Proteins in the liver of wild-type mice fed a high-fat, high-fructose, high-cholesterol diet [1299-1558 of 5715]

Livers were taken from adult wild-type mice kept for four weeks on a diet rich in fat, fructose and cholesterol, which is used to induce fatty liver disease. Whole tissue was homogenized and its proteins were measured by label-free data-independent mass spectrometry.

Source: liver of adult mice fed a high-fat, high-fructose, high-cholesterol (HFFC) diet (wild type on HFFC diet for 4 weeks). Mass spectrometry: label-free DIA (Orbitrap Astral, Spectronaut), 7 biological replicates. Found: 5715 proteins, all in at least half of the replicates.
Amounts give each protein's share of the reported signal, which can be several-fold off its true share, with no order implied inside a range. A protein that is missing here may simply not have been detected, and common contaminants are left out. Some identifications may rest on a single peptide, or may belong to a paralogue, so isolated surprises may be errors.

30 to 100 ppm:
- Abcc2, ATP-binding cassette sub-family C member 2
- Abcf1, ATP-binding cassette sub-family F member 1
- Abcg5, ATP-binding cassette sub-family G member 5
- Abracl, Costars family protein ABRACL
- Acnat1, Acyl-coenzyme A amino acid N-acyltransferase 1
- Actr2, Actin-related protein 2
- Adss2, Adenylosuccinate synthetase isozyme 2
- Afg3l2, Mitochondrial inner membrane m-AAA protease component AFG3L2
- Agpat2, 1-acyl-sn-glycerol-3-phosphate acyltransferase beta
- Ap1b1, AP-1 complex subunit beta-1
- Ap1g1, AP-1 complex subunit gamma-1
- Apex1, DNA repair nuclease/redox regulator APEX1
- Arpc1a, Actin-related protein 2/3 complex subunit 1A
- As3mt, Arsenite methyltransferase
- Atg7, Ubiquitin-like modifier-activating enzyme ATG7
- Atl2, Atlastin-2
- Atl3, Atlastin-3
- Atp1b3, Sodium/potassium-transporting ATPase subunit beta-3
- Atp5mc2, ATP synthase F(0) complex subunit C2, mitochondrial
- Atp6v1a, V-type proton ATPase catalytic subunit A
- Atp8b4, Phospholipid-transporting ATPase
- Azgp1, Zinc-alpha-2-glycoprotein
- Banf1, Barrier-to-autointegration factor
- Bnip1, Vesicle transport protein SEC20
- Bri3bp, BRI3-binding protein
- Bub1, Mitotic checkpoint serine/threonine-protein kinase BUB1
- C6, Complement component C6
- C8a, Complement component C8 alpha chain
- Cdc37, Hsp90 co-chaperone Cdc37
- Cdh2, Cadherin-2
- Cgn, Cingulin
- Chchd2, Coiled-coil-helix-coiled-coil-helix domain-containing protein 2
- Chp1, Calcineurin B homologous protein 1
- Clic4, Chloride intracellular channel protein 4
- Clmn, Calmin
- Cmah, Cytidine monophosphate-N-acetylneuraminic acid hydroxylase
- Cmas, N-acylneuraminate cytidylyltransferase
- Cnn3, Calponin-3
- Coa7, Cytochrome c oxidase assembly factor 7
- Cobl, Protein cordon-bleu
- Col18a1, Collagen alpha-1(XVIII) chain
- Col6a1, Collagen alpha-1(VI) chain
- Col6a2, Collagen alpha-2(VI) chain
- Cope, Coatomer subunit epsilon
- Cops2, COP9 signalosome complex subunit 2
- Cops3, COP9 signalosome complex subunit 3
- Cops7a, COP9 signalosome complex subunit 7a
- Coq7, NADPH-dependent 3-demethoxyubiquinone 3-hydroxylase, mitochondrial
- Cpne3, Copine-3
- Cpq, Carboxypeptidase Q
- Crip2, Cysteine-rich protein 2
- Csnk2a1, Casein kinase II subunit alpha
- Csrp3, Cysteine and glycine-rich protein 3
- Ctnnd1, Catenin delta-1
- Ctsb, Cathepsin B
- Cul1, Cullin-1
- Cuta, Protein CutA
- Cxadr, Coxsackievirus and adenovirus receptor homolog
- Cyp2c37, Cytochrome P450 2C37
- Dctn2, Dynactin subunit 2
- Ddrgk1, DDRGK domain-containing protein 1
- Denr, Density-regulated protein
- Derl1, Derlin-1
- Des, Desmin
- Dhcr24, Delta(24)-sterol reductase
- Dhrs11, Dehydrogenase/reductase SDR family member 11
- Dhrs7, Dehydrogenase/reductase SDR family member 7
- Dhtkd1, 2-oxoadipate dehydrogenase complex component E1
- Dhx15, ATP-dependent RNA helicase DHX15
- Dpm3, Dolichol-phosphate mannosyltransferase subunit 3
- Dpysl2, Dihydropyrimidinase-related protein 2
- Dync1li1, Cytoplasmic dynein 1 light intermediate chain 1
- Edf1, Endothelial differentiation-related factor 1
- Eefsec, Selenocysteine-specific elongation factor
- Ehd1, EH domain-containing protein 1
- Eif3d, Eukaryotic translation initiation factor 3 subunit D
- Eif4g2, Eukaryotic translation initiation factor 4 gamma 2
- Eif5b, Eukaryotic translation initiation factor 5B
- Emc1, ER membrane protein complex subunit 1
- Etnppl, Ethanolamine-phosphate phospho-lyase
- Ewsr1, RNA-binding protein EWS
- Fads2, Acyl-CoA 6-desaturase
- Fads6, Fatty acid desaturase 6
- Faf2, FAS-associated factor 2
- Fbxo6, F-box only protein 6
- Fdxr, NADPH:adrenodoxin oxidoreductase, mitochondrial
- Flna, Filamin-A
- G3bp1, Ras GTPase-activating protein-binding protein 1
- G3bp2, Ras GTPase-activating protein-binding protein 2
- Gabarapl1, Gamma-aminobutyric acid receptor-associated protein-like 1
- Gars1, Glycine--tRNA ligase
- Gcn1, Stalled ribosome sensor GCN1
- Gdi1, Rab GDP dissociation inhibitor alpha
- Gfer, FAD-linked sulfhydryl oxidase ALR
- Gfm1, Elongation factor G, mitochondrial
- Gfus, GDP-L-fucose synthase
- Gtpbp8, GTP-binding protein 8
- H2-L, H-2 class I histocompatibility antigen, L-D alpha chain
- H2-Q10, H-2 class I histocompatibility antigen, Q10 alpha chain
- Hdhd2, Haloacid dehalogenase-like hydrolase domain-containing protein 2
- Hnrnpa1, Heterogeneous nuclear ribonucleoprotein A1
- Hnrnpf, Heterogeneous nuclear ribonucleoprotein F
- Hnrnpul2, Heterogeneous nuclear ribonucleoprotein U-like protein 2
- Hrg, Histidine-rich glycoprotein
- Hspa13, Heat shock 70 kDa protein 13
- Hspb8, Heat shock protein beta-8
- Hspg2, Basement membrane-specific heparan sulfate proteoglycan core protein
- Irf3, Interferon regulatory factor 3
- Isoc2a, Isochorismatase domain-containing protein 2A
- Ist1, IST1 homolog
- Itgb1, Integrin beta-1
- Itih2, Inter-alpha-trypsin inhibitor heavy chain H2
- Itih4, Inter alpha-trypsin inhibitor, heavy chain 4
- Larp1, La-related protein 1
- Lpcat3, Lysophospholipid acyltransferase 5
- Lsm3, U6 snRNA-associated Sm-like protein LSm3
- Lyrm4, LYR motif-containing protein 4
- Macf1, Microtubule-actin cross-linking factor 1, isoforms 1/2/3/4
- Mars1, Methionine--tRNA ligase, cytoplasmic
- Mat2a, S-adenosylmethionine synthase isoform type-2
- Mat2b, Methionine adenosyltransferase 2 subunit beta
- Matr3, Matrin-3
- Mecr, Enoyl-[acyl-carrier-protein] reductase, mitochondrial
- Metap2, Methionine aminopeptidase 2
- Mgll, Monoglyceride lipase
- Mia3, Transport and Golgi organization protein 1 homolog
- Mindy1, Ubiquitin carboxyl-terminal hydrolase MINDY-1
- Mrc1, Macrophage mannose receptor 1
- Mrpl18, Large ribosomal subunit protein uL18m
- Mrpl38, Large ribosomal subunit protein mL38
- Mrps22, Small ribosomal subunit protein mS22
- Mybbp1a, Myb-binding protein 1A
- Myh14, Myosin-14
- Myo1c, Unconventional myosin-Ic
- Nadk2, NAD kinase 2, mitochondrial
- Nans, N-acetylneuraminate-9-phosphate synthase
- Nap1l1, Nucleosome assembly protein 1-like 1
- Nap1l4, Nucleosome assembly protein 1-like 4
- Ndufaf3, NADH dehydrogenase [ubiquinone] 1 alpha subcomplex assembly factor 3
- Ndufs7, NADH dehydrogenase [ubiquinone] iron-sulfur protein 7, mitochondrial
- Ndufv2, NADH dehydrogenase [ubiquinone] flavoprotein 2, mitochondrial
- Nfs1, Cysteine desulfurase
- Nsf, Vesicle-fusing ATPase
- Nucks1, Nuclear ubiquitous casein and cyclin-dependent kinase substrate 1
- Oxsr1, Serine/threonine-protein kinase OSR1
- P01864, Ig gamma-2A chain C region secreted form
- Pabpc4, Polyadenylate-binding protein
- Pacs2, Phosphofurin acidic cluster sorting protein 2
- Pacsin2, Protein kinase C and casein kinase substrate in neurons protein 2
- Pafah1b1, Platelet-activating factor acetylhydrolase IB subunit beta
- Parva, Alpha-parvin
- Pcbd2, Pterin-4-alpha-carbinolamine dehydratase 2
- Pcnx4, Pecanex-like protein 4
- Pctp, Phosphatidylcholine transfer protein
- Pdcd6, Programmed cell death protein 6
- Pdxdc1, Pyridoxal-dependent decarboxylase domain-containing protein 1
- Pef1, Peflin
- Pelo, Protein pelota homolog
- Pex14, Peroxisomal membrane protein PEX14
- Pgm3, Phosphoacetylglucosamine mutase
- Pgp, Glycerol-3-phosphate phosphatase
- Pmpca, Mitochondrial-processing peptidase subunit alpha
- Poll, DNA polymerase lambda
- Ppcs, Phosphopantothenate--cysteine ligase
- Ppif, Peptidyl-prolyl cis-trans isomerase F, mitochondrial
- Prkar2a, cAMP-dependent protein kinase type II-alpha regulatory subunit
- Prodh2, Hydroxyproline dehydrogenase
- Prpf19, Pre-mRNA-processing factor 19
- Psmb9, Proteasome subunit beta type-9
- Psme4, Proteasome activator complex subunit 4
- Ptbp2, Polypyrimidine tract-binding protein 2
- Ptbp3, Polypyrimidine tract-binding protein 3
- Ptges2, Prostaglandin E synthase 2
- Ptpa, Serine/threonine-protein phosphatase 2A activator
- Ptpn6, Tyrosine-protein phosphatase non-receptor type 6
- Ptrh2, Peptidyl-tRNA hydrolase 2, mitochondrial
- Q5EBG8, Uncharacterized protein C1orf50 homolog
- Q8VE95, UPF0598 protein C8orf82 homolog
- QNG1, Queuosine 5'-phosphate N-glycosylase/hydrolase
- Rab2a, Ras-related protein Rab-2A
- Rabggta, Geranylgeranyl transferase type-2 subunit alpha
- Rabl3, Rab-like protein 3
- Rap1a, Ras-related protein Rap-1A
- Rap1b, Ras-related protein Rap-1b
- Rbp1, Retinol-binding protein 1
- Rbp4, Retinol-binding protein 4
- Rhot1, Mitochondrial Rho GTPase 1
- Rpl24, Large ribosomal subunit protein eL24
- Rpl32, Large ribosomal subunit protein eL32
- Rps15a, Small ribosomal subunit protein uS8
- Rsu1, Ras suppressor protein 1
- Rtn3, Reticulon-3
- Ruvbl1, RuvB-like 1
- S100a10, Protein S100-A10
- Sbds, Ribosome maturation protein SBDS
- Scfd1, Sec1 family domain-containing protein 1
- Scly, Selenocysteine lyase
- Sds, L-serine dehydratase/L-threonine deaminase
- Sec16a, Protein transport protein Sec16A
- Sec24d, SEC24 homolog D, COPII coat complex component
- Septin7, Septin-7
- Septin9, Septin-9
- Sf3b2, Splicing factor 3B subunit 2
- Sfxn5, Sideroflexin-5
- Sgta, Small glutamine-rich tetratricopeptide repeat-containing protein alpha
- Sh3bgrl, Adapter Sh3bgrl
- Sirt5, NAD-dependent protein deacylase sirtuin-5, mitochondrial
- Skp1, S-phase kinase-associated protein 1
- Slc16a7, Monocarboxylate transporter 2
- Slc25a12, Electrogenic aspartate/glutamate antiporter SLC25A12, mitochondrial
- Slc25a42, Mitochondrial coenzyme A transporter SLC25A42
- Slc29a1, Equilibrative nucleoside transporter 1
- Slc38a3, Sodium-coupled neutral amino acid transporter 3
- Slc39a3, Zinc transporter ZIP3
- Slc67a1, Solute carrier family 22 member 18
- Slc6a12, Sodium- and chloride-dependent betaine transporter
- Slco2b1, Solute carrier organic anion transporter family member 2B1
- Snrpa1, U2 small nuclear ribonucleoprotein A'
- Sntb1, Beta-1-syntrophin
- Spryd4, SPRY domain-containing protein 4
- Sqor, Sulfide:quinone oxidoreductase, mitochondrial
- Srpra, Signal recognition particle receptor subunit alpha
- Srrt, Serrate RNA effector molecule homolog
- Strap, Serine-threonine kinase receptor-associated protein
- Taco1, Translational activator of cytochrome c oxidase 1
- Tardbp, TAR DNA-binding protein 43
- Tbcb, Tubulin-folding cofactor B
- Tbcel, Tubulin-specific chaperone cofactor E-like protein
- Tfam, Transcription factor A, mitochondrial
- Thrap3, Thyroid hormone receptor-associated protein 3
- Timm17b, Mitochondrial import inner membrane translocase subunit Tim17-B
- Timm50, Mitochondrial import inner membrane translocase subunit TIM50
- Tm9sf4, Transmembrane 9 superfamily member 4
- Tmed7, Transmembrane emp24 domain-containing protein 7
- Tmem33, Transmembrane protein 33
- Tmpo, Lamina-associated polypeptide 2, isoforms alpha/zeta
- Tor1aip2, Torsin-1A-interacting protein 2
- Tpp1, Tripeptidyl-peptidase 1
- Tpr, Nucleoprotein TPR
- Trmt112, Multifunctional methyltransferase subunit TRM112-like protein
- Tsn, Translin
- Tubb3, Tubulin beta-3 chain
- Txndc5, Thioredoxin domain-containing protein 5
- U2af2, Splicing factor U2AF 65 kDa subunit
- Ubqln1, Ubiquilin-1
- Ubxn1, UBX domain-containing protein 1
- Ufd1, Ubiquitin recognition factor in ER-associated degradation protein 1
- Ufl1, E3 UFM1-protein ligase 1
- Ufm1, Ubiquitin-fold modifier 1
- Ugt1a6, UDP-glucuronosyltransferase 1A6
- Ugt1a6b, UDP-glucuronosyltransferase
- Umps, Uridine 5'-monophosphate synthase
- Upf1, Regulator of nonsense transcripts 1
- Usp10, Ubiquitin carboxyl-terminal hydrolase 10
- Vangl1, Vang-like protein 1
- Vnn1, Pantetheinase
- Vps29, Vacuolar protein sorting-associated protein 29
- Vwa5a, von Willebrand factor A domain-containing protein 5A
- Ybx1, Y-box-binding protein 1
- Yipf5, Protein YIPF5